== Polar metabolites in human K562 cells treated with GF109203X under low folic acid ==

Human K562 erythroleukaemia cells were grown for 6 days in medium with 100 nM folic acid, a mild folate depletion, with either 5 µM GF109203X or vehicle. GF109203X is an ATP-competitive inhibitor of protein kinase C. The study proposes that PKC drives the premature erythroid differentiation seen when folate is scarce. Polar metabolites were measured by targeted HILIC LC-MS.

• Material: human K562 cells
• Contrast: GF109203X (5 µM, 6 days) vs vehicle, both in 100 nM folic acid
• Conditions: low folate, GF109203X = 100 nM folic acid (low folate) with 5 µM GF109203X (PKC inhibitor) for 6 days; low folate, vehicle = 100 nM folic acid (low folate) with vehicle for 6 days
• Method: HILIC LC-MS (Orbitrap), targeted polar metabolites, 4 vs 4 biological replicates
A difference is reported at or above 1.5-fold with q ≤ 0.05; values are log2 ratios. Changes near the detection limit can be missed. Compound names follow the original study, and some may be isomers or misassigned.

Of 108 compounds tested, 19 were higher and 13 lower in “low folate, GF109203X” than in “low folate, vehicle”.

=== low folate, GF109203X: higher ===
name	log2_ratio	q
CDP-choline	+4.0	2e-09
Choline	+2.7	3e-08
Cytidine	+2.5	5e-05
Glycerophosphocholine	+2.4	1e-09
Phosphoethanolamine	+2.3	3e-08
CMP	+1.8	5e-05
GMP	+1.5	0.0004
Betaine	+1.5	3e-08
Phosphocreatine	+1.1	1e-05
Itaconic acid	+0.9	0.0006
2-Oxobutyric acid	+0.9	0.0001
Glyceric acid	+0.8	0.0002
UMP	+0.8	0.0001
UDP-N-acetylglucosamine	+0.7	4e-06
GDP	+0.7	0.0001
Glutathione disulfide	+0.7	0.009
CDP	+0.7	0.002
Succinic acid	+0.6	0.009
N-Acetylglutamic acid	+0.6	0.0002

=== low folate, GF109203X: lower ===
molecule	log2_ratio	q
dUMP	-3.3	8e-09
GABA	-2.8	2e-09
AICAR	-1.4	3e-09
1-Methylnicotinamide	-1.3	2e-08
cAMP	-1.2	1e-05
Cystathionine	-1.2	2e-05
Glycine	-1.1	3e-05
CAR 5:0	-0.9	2e-06
Phosphoserine	-0.9	0.0003
IMP	-0.9	5e-05
Sorbitol	-0.7	0.004
2,3-Bisphosphoglyceric acid	-0.6	0.002
Ribose 1-phosphate	-0.6	6e-05

Several intermediates of the CDP-choline (Kennedy) route to phosphatidylcholine rise with the inhibitor: CDP-choline about 16-fold, choline 6.5-fold and CMP 3.5-fold, along with cytidine. dUMP and the purine intermediate AICAR both fall. GF109203X also hits other kinases at this concentration, so some effects may be off-target.